## Caenorhabditis elegans rpl-13A – Large ribosomal subunit protein uL13 [Q27389]

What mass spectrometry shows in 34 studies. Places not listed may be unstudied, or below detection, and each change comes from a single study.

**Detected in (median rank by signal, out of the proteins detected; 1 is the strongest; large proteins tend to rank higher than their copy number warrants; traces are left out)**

- gravid adult: #31 of 3400 (1 study)
- gonad: #54 of 2500 (1 study)
- whole body: #89 of 5100 (9 studies, middle half 77 to 130)
- L4 larva: #88 of 3800 (2 studies, 27 to 150)
- germline: #41 of 720 (1 study)
- whole organism: #100 of 4100 (6 studies, 34 to 280)
- adult worm: #88 of 2100 (1 study)
- intestine: #92 of 2100 (1 study)
- whole animal: #140 of 4700 (4 studies, 57 to 660)
- young adult: #120 of 3000 (4 studies, 95 to 540)
- larva: #150 of 3300 (1 study)
- embryo: #120 of 1900 (1 study)
- whole worm: #180 of 1400 (1 study)
- dauer larva: #420 of 3100 (1 study)

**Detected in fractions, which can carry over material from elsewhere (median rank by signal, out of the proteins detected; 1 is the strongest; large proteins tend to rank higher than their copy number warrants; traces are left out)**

- L4 larva, mitochondria: #29 of 5900 (1 study)
- whole animal, polysomes: #71 of 2900 (1 study)
- whole animal, insoluble fraction: #84 of 3900 (1 study)
- whole-animal lysate, insoluble fraction: #100 of 2700 (1 study)
- whole-animal lysate, soluble fraction: #220 of 4000 (1 study)
- larva, soluble fraction: #190 of 790 (1 study)

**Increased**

- L3 larvae (exiting dauer) vs dauer larvae — whole daf-2(e1370) mutant Caenorhabditis elegans larvae — 5.3x (n=3)
- added Hsp16.2 vs no added chaperone — insoluble fraction of lysate from non-synchronized hsp-17 deletion Caenorhabditis elegans heated at 37 °C — 3.7x (n=4)

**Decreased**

- adult day 10 vs adult day 1 — single whole adult Caenorhabditis elegans worms — 4.4x (n=10)
- adult day 5 vs adult day 1 — single whole adult Caenorhabditis elegans worms — 3.3x (n=11)
- added Sip1 vs no added chaperone — insoluble fraction of lysate from non-synchronized hsp-17 deletion Caenorhabditis elegans heated at 37 °C — 1.6x (n=4)
- day 5 vs day 1 of adulthood, wild type — whole adult C. elegans worms — 2.6x (n=4)
- day 15 vs day 1 of adulthood, wild type — whole adult C. elegans worms — 3x (n=4)
- tif-1A RNAi vs control RNAi at adult day 12 — whole adult Caenorhabditis elegans worms fed E. coli HT115 — 1.8x (n=5)
- adult day 12 vs adult day 2, both control RNAi — whole adult Caenorhabditis elegans worms fed E. coli HT115 — 2x (n=5)
- metformin (100 mM) vs untreated, in wild-type worms — whole wild-type Caenorhabditis elegans worms grown on E. coli — 1.8x (n=3)

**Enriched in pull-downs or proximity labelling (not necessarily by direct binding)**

- UV-crosslinked vs non-crosslinked oligo(dT) capture, wild type — oligo(dT) pull-downs from young adult wild-type Caenorhabditis elegans worms — 14x (n=2)